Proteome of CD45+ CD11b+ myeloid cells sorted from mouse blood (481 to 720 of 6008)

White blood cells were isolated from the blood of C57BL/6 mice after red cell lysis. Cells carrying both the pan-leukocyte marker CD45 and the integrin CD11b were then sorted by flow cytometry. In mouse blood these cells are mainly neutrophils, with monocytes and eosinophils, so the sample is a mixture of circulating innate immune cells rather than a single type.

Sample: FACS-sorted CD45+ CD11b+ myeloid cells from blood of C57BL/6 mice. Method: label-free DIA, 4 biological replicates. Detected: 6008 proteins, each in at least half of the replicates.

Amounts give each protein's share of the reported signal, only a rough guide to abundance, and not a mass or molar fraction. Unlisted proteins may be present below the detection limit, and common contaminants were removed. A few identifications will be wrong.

Gbp2 (Guanylate-binding protein 2): 0.02%; Arsb (Arylsulfatase B): 0.02%; Gla (Alpha-galactosidase A): 0.02%; Mdn1 (Midasin): 0.019%; Tardbp (TAR DNA-binding protein 43): 0.019%; Baz2a (Bromodomain adjacent to zinc finger domain protein 2A): 0.019%; Ptpa (Serine/threonine-protein phosphatase 2A activator): 0.019%; Myh10 (Myosin-10): 0.019%; Slc39a10 (Zinc transporter ZIP10): 0.019%; Pld3 (5'-3' exonuclease PLD3): 0.019%; Esyt1 (Extended synaptotagmin-1): 0.019%.
Cdh13 (Cadherin-13): 0.019%; Dock2 (Dedicator of cytokinesis protein 2): 0.019%; Rbm3 (RNA-binding protein 3): 0.019%; Sirpa (Tyrosine-protein phosphatase non-receptor type substrate 1): 0.019%; Rpl26 (Large ribosomal subunit protein uL24): 0.019%; Rab1b (Ras-related protein Rab-1B): 0.019%; Diaph2 (Protein diaphanous homolog 2): 0.019%; Nrp1 (Neuropilin-1): 0.019%; Ube2n (Ubiquitin-conjugating enzyme E2 N): 0.019%; Atp5mf (ATP synthase F(0) complex subunit f, mitochondrial): 0.019%; Ppie (Peptidyl-prolyl cis-trans isomerase E): 0.018%.
Col12a1 (Collagen alpha-1(XII) chain): 0.018%; Rpl27a (Large ribosomal subunit protein uL15): 0.018%; Selenbp1 (Methanethiol oxidase): 0.018%; Lrch4 (Leucine-rich repeat and calponin homology domain-containing protein 4): 0.018%; Adpgk (ADP-dependent glucokinase): 0.018%; Syne2 (Nesprin-2): 0.018%; Slc29a3 (Equilibrative nucleoside transporter 3): 0.018%; Hk3 (Hexokinase-3): 0.018%; Apbb1ip (Amyloid beta A4 precursor protein-binding family B member 1-interacting protein): 0.018%; Septin9 (Septin-9): 0.018%; Adamts13 (A disintegrin and metalloproteinase with thrombospondin motifs 13): 0.018%.
Nup133 (Nuclear pore complex protein Nup133): 0.018%; Arf1 (ADP-ribosylation factor 1): 0.018%; Rps8 (Small ribosomal subunit protein eS8): 0.018%; C1qtnf3 (Complement C1q tumor necrosis factor-related protein 3): 0.018%; Prtn3 (Myeloblastin): 0.018%; Atp6v1e1 (V-type proton ATPase subunit E 1): 0.018%; Pnkp (Bifunctional polynucleotide phosphatase/kinase): 0.018%; Crip1 (Cysteine-rich protein 1): 0.018%; Slx9 (Ribosome biogenesis protein SLX9 homolog): 0.018%; Ca2 (Carbonic anhydrase 2): 0.018%; Rpl12 (Large ribosomal subunit protein uL11): 0.018%.
Septin11 (Septin-11): 0.018%; Rpl14 (Large ribosomal subunit protein eL14): 0.018%; Rab32 (Ras-related protein Rab-32): 0.018%; Dhx9 (ATP-dependent RNA helicase A): 0.018%; Hspd1 (60 kDa heat shock protein, mitochondrial): 0.018%; Pitpna (Phosphatidylinositol transfer protein alpha isoform): 0.018%; Ctsz (Cathepsin Z): 0.017%; Flii (Protein flightless-1 homolog): 0.017%; Rpl30 (Large ribosomal subunit protein eL30): 0.017%; Nxpe4 (NXPE family member 4): 0.017%; Srsf7 (Serine/arginine-rich splicing factor 7): 0.017%.
Ctps1 (CTP synthase 1): 0.017%; Psma7 (Proteasome subunit alpha type-7): 0.017%; Psma1 (Proteasome subunit alpha type-1): 0.017%; Rpl3 (Large ribosomal subunit protein uL3): 0.017%; Edc4 (Enhancer of mRNA-decapping protein 4): 0.017%; Txnl1 (Thioredoxin-like protein 1): 0.017%; Coro1c (Coronin-1C): 0.017%; Smc2 (Structural maintenance of chromosomes protein 2): 0.017%; Plcg2 (1-phosphatidylinositol 4,5-bisphosphate phosphodiesterase gamma-2): 0.017%; Cp (Ceruloplasmin): 0.017%; Rps2 (Small ribosomal subunit protein uS5): 0.017%.
Blvra (Biliverdin reductase A): 0.017%; Ubfd1 (Ubiquitin domain-containing protein UBFD1): 0.017%; Tpm3 (Tropomyosin 3, gamma): 0.017%; Dazap1 (DAZ-associated protein 1): 0.017%; Smc1a (Structural maintenance of chromosomes protein 1A): 0.017%; Canx (Calnexin): 0.017%; Sec22b (Vesicle-trafficking protein SEC22b): 0.017%; Prg3 (Proteoglycan 3): 0.017%; Wipi2 (WD repeat domain phosphoinositide-interacting protein 2): 0.017%; Sars1 (Serine--tRNA ligase, cytoplasmic): 0.017%; Stip1 (Stress-induced-phosphoprotein 1): 0.017%.
Impa2 (Inositol monophosphatase 2): 0.017%; Mthfd1l (Monofunctional C1-tetrahydrofolate synthase, mitochondrial): 0.016%; Arih1 (E3 ubiquitin-protein ligase ARIH1): 0.016%; Rpl4 (Large ribosomal subunit protein uL4): 0.016%; Osgep (N(6)-L-threonylcarbamoyladenine synthase): 0.016%; Pla2g7 (Platelet-activating factor acetylhydrolase): 0.016%; Ptgs1 (Prostaglandin G/H synthase 1): 0.016%; Set (Protein SET): 0.016%; Ampd3 (AMP deaminase 3): 0.016%; Itgb2l (Integrin beta-2-like protein): 0.016%; Ogdh (2-oxoglutarate dehydrogenase complex component E1): 0.016%.
Bnip1 (Vesicle transport protein SEC20): 0.016%; Ctss (Cathepsin S): 0.016%; Ptges3 (Prostaglandin E synthase 3): 0.016%; Alyref (THO complex subunit 4): 0.016%; Hnrnpa0 (Heterogeneous nuclear ribonucleoprotein A0): 0.016%; Sting1 (Stimulator of interferon genes protein): 0.016%; Ggct (Gamma-glutamylcyclotransferase): 0.016%; Tmed10 (Transmembrane emp24 domain-containing protein 10): 0.016%; Ranbp1 (Ran-specific GTPase-activating protein): 0.016%; Atic (Bifunctional purine biosynthesis protein ATIC): 0.016%; Acly (ATP-citrate synthase): 0.016%.
Tfrc (Transferrin receptor protein 1): 0.016%; Tpm4 (Tropomyosin alpha-4 chain): 0.016%; Iqgap2 (Ras GTPase-activating-like protein IQGAP2): 0.016%; Papss1 (Bifunctional 3'-phosphoadenosine 5'-phosphosulfate synthase 1): 0.016%; Rps3a (Small ribosomal subunit protein eS1): 0.016%; Ctsd (Cathepsin D): 0.016%; Rap1gap2 (Rap1 GTPase-activating protein 2): 0.016%; Hspa1l (Heat shock 70 kDa protein 1-like): 0.016%; Dhx15 (ATP-dependent RNA helicase DHX15): 0.016%; Dpyd (Dihydropyrimidine dehydrogenase [NADP(+)]): 0.016%; Lamp2 (Lysosome-associated membrane glycoprotein 2): 0.016%.
Gtf3c4 (General transcription factor 3C polypeptide 4): 0.016%; Rab1a (small monomeric GTPase): 0.016%; Igfals (Insulin-like growth factor-binding protein complex acid labile subunit): 0.016%; Glipr2 (Golgi-associated plant pathogenesis-related protein 1): 0.016%; Rps9 (Small ribosomal subunit protein uS4): 0.016%; Tpm3-rs7 (Tropomyosin 3, related sequence 7): 0.016%; Ewsr1 (RNA-binding protein EWS): 0.016%; Arhgap45 (Rho GTPase activating protein 45): 0.016%; Rpl7a (Large ribosomal subunit protein eL8): 0.016%; Vdac1 (Non-selective voltage-gated ion channel VDAC1): 0.016%; Rps27 (Small ribosomal subunit protein eS27): 0.015%.
Fhl3 (Four and a half LIM domains protein 3): 0.015%; Gmfg (Glia maturation factor gamma): 0.015%; Atp6v1g1 (V-type proton ATPase subunit G 1): 0.015%; Txn (Thioredoxin): 0.015%; Hsd17b11 (Estradiol 17-beta-dehydrogenase 11): 0.015%; Tars1 (Threonine--tRNA ligase 1, cytoplasmic): 0.015%; Prdx1 (Peroxiredoxin-1): 0.015%; Rpl10a (Ribosomal protein): 0.015%; Sumo2 (Small ubiquitin-related modifier 2): 0.015%; Prkcd (Protein kinase C delta type): 0.015%; Rpl18 (Large ribosomal subunit protein eL18): 0.015%.
Rpl23a (Large ribosomal subunit protein uL23): 0.015%; Efl1 (Elongation factor-like GTPase 1): 0.015%; Efemp1 (EGF-containing fibulin-like extracellular matrix protein 1): 0.015%; Pa2g4 (Proliferation-associated protein 2G4): 0.015%; Fmnl1 (Formin-like protein 1): 0.015%; Stk4 (Serine/threonine-protein kinase 4): 0.015%; Arl8b (ADP-ribosylation factor-like protein 8B): 0.015%; Fcgr4 (Low affinity immunoglobulin gamma Fc region receptor III-A): 0.015%; Rpl22 (Large ribosomal subunit protein eL22): 0.015%; Cct4 (T-complex protein 1 subunit delta): 0.015%; Rab8a (Ras-related protein Rab-8A): 0.015%.
Dlst (Dihydrolipoyllysine-residue succinyltransferase component of 2-oxoglutarate dehydrogenase complex, mitochondrial): 0.015%; Stfa2 (Stefin-2): 0.015%; Ap1b1 (AP-1 complex subunit beta-1): 0.015%; Hspa1b/Hspa1a (Heat shock 70 kDa protein 1B): 0.015%; Mapk1 (Mitogen-activated protein kinase 1): 0.015%; Alox5 (Polyunsaturated fatty acid 5-lipoxygenase): 0.015%; Snrpd2 (Small nuclear ribonucleoprotein Sm D2): 0.015%; Gpd2 (Glycerol-3-phosphate dehydrogenase, mitochondrial): 0.015%; Slc25a12 (Electrogenic aspartate/glutamate antiporter SLC25A12, mitochondrial): 0.015%; Lrp1 (Prolow-density lipoprotein receptor-related protein 1): 0.015%; Lsm4 (U6 snRNA-associated Sm-like protein LSm4): 0.015%.
Sec11a (Signal peptidase complex catalytic subunit SEC11A): 0.014%; Aco2 (Aconitate hydratase, mitochondrial): 0.014%; Fgb (Fibrinogen beta chain): 0.014%; Hdgf (Hepatoma-derived growth factor): 0.014%; Prdx6 (Peroxiredoxin-6): 0.014%; Gsto1 (Glutathione S-transferase omega-1): 0.014%; Acox3 (Peroxisomal acyl-coenzyme A oxidase 3): 0.014%; Park7 (Parkinson disease protein 7 homolog): 0.014%; Naca (Nascent polypeptide-associated complex subunit alpha, muscle-specific form): 0.014%; Samsn1 (SAM domain-containing protein SAMSN-1): 0.014%; Uqcrfs1 (Cytochrome b-c1 complex subunit Rieske, mitochondrial): 0.014%.
Cacna2d1 (Voltage-dependent calcium channel subunit alpha-2/delta-1): 0.014%; Kpnb1 (Importin subunit beta-1): 0.014%; Cyfip2 (Cytoplasmic FMR1-interacting protein 2): 0.014%; Aldh9a1 (4-trimethylaminobutyraldehyde dehydrogenase): 0.014%; Mapk3 (Mitogen-activated protein kinase 3): 0.014%; Tcp1 (T-complex protein 1 subunit alpha): 0.014%; Tcea1 (Transcription elongation factor A protein 1): 0.014%; Rab2a (Ras-related protein Rab-2A): 0.014%; Pcbp2 (Poly(rC)-binding protein 2): 0.014%; Ergic2 (Endoplasmic reticulum-Golgi intermediate compartment protein 2): 0.014%; Nomo1 (BOS complex subunit NOMO1): 0.014%.
Fkbp3 (Peptidyl-prolyl cis-trans isomerase FKBP3): 0.014%; Stat2 (Signal transducer and activator of transcription): 0.014%; Nploc4 (Nuclear protein localization protein 4 homolog): 0.014%; Rtn3 (Reticulon-3): 0.014%; Stom (Stomatin): 0.014%; Acsl5 (Long-chain-fatty-acid--CoA ligase 5): 0.014%; Rab8b (Ras-related protein Rab-8B): 0.014%; Dctn1 (Dynactin subunit 1): 0.014%; Arl6ip5 (PRA1 family protein 3): 0.014%; Pabpc1 (Polyadenylate-binding protein 1): 0.014%; Sars2 (Serine--tRNA ligase, mitochondrial): 0.014%.
Hsd11b1 (11-beta-hydroxysteroid dehydrogenase 1): 0.014%; Tmsb4x (Thymosin beta-4): 0.014%; Coro7 (Coronin-7): 0.014%; Cat (Catalase): 0.014%; Hk2 (Hexokinase-2): 0.014%; Nap1l1 (Nucleosome assembly protein 1-like 1): 0.014%; Rbmx (RNA-binding motif protein, X chromosome): 0.014%; Vps35 (Vacuolar protein sorting-associated protein 35): 0.014%; Ugt1a7 (UDP-glucuronosyltransferase 1A7): 0.014%; Ndufa12 (NADH dehydrogenase [ubiquinone] 1 alpha subcomplex subunit 12): 0.014%; Aldh1l1 (Cytosolic 10-formyltetrahydrofolate dehydrogenase): 0.014%.
Rps7 (Small ribosomal subunit protein eS7): 0.014%; Cox6c (Cytochrome c oxidase subunit 6C): 0.014%; Ptpn1 (Tyrosine-protein phosphatase non-receptor type 1): 0.013%; Cyp4f3 (Cytochrome P450 4F3): 0.013%; Pfkp (ATP-dependent 6-phosphofructokinase, platelet type): 0.013%; Cemip2 (Cell surface hyaluronidase): 0.013%; Actr1b (Beta-centractin): 0.013%; Ywhae (14-3-3 protein epsilon): 0.013%; Phb2 (Prohibitin-2): 0.013%; Arap1 (Arf-GAP with Rho-GAP domain, ANK repeat and PH domain-containing protein 1): 0.013%; Lancl2 (LanC-like protein 2): 0.013%.
Prkar1a (cAMP-dependent protein kinase type I-alpha regulatory subunit): 0.013%; Hm13 (Signal peptide peptidase): 0.013%; Fyb1 (FYN-binding protein 1): 0.013%; Rab3d (Ras-related protein Rab-3D): 0.013%; Vdac3 (Non-selective voltage-gated ion channel VDAC3): 0.013%; Ccdc88b (Coiled-coil domain-containing protein 88B): 0.013%; Gsta4 (Glutathione S-transferase A4): 0.013%; Ak1 (Adenylate kinase isoenzyme 1): 0.013%; Fnbp4 (Formin-binding protein 4): 0.013%; Acp5 (Tartrate-resistant acid phosphatase type 5): 0.013%; Psma2 (Proteasome subunit alpha type-2): 0.013%.
Trim28 (Transcription intermediary factor 1-beta): 0.013%; Pld4 (5'-3' exonuclease PLD4): 0.013%; Nbeal2 (Neurobeachin-like protein 2): 0.013%; Ass1 (Argininosuccinate synthase): 0.013%; Hnrnpul2 (Heterogeneous nuclear ribonucleoprotein U-like protein 2): 0.013%; Ggh (Gamma-glutamyl hydrolase): 0.013%; Gm45837 (Phosphodiesterase): 0.013%; Rpl7 (Large ribosomal subunit protein uL30): 0.013%; Got1 (Aspartate aminotransferase, cytoplasmic): 0.013%; Acaa2 (3-ketoacyl-CoA thiolase, mitochondrial): 0.013%; Cab39 (Calcium-binding protein 39): 0.013%.
Rab27a (Ras-related protein Rab-27A): 0.013%; Dars1 (Aspartate--tRNA ligase, cytoplasmic): 0.013%; Themis2 (Protein THEMIS2): 0.013%; Il16 (Pro-interleukin-16): 0.013%; Oas3 (2'-5'-oligoadenylate synthase 3): 0.013%; Pak2 (Serine/threonine-protein kinase PAK 2): 0.013%; Cdc23 (Cell division cycle protein 23 homolog): 0.013%; Rps25 (Small ribosomal subunit protein eS25): 0.013%; Plec (Plectin): 0.013%.